**3-ketoacyl-[acyl-carrier-protein] reductase beta subunit (CBR4) in Gallus gallus**

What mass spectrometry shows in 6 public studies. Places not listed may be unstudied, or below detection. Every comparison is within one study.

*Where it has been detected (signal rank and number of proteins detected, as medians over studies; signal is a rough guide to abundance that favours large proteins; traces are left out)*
- liver [rank 420 of 5300 (1 study)]
- chondrogenic micromass culture [rank 1500 of 5900 (1 study)]
- DT40 cells [rank 2500 of 5100 (2 studies, 2100 to 2900)]
- brain [rank 4200 of 6300 (1 study)]

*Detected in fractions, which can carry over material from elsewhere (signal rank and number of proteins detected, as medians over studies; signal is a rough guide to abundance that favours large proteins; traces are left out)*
- DT40 cells, chromatin [rank 240 of 4200 (1 study)]

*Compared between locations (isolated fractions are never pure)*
- Gallus gallus embryo cells; migrasomes (trypsin) vs cell body: 2× higher (n=2)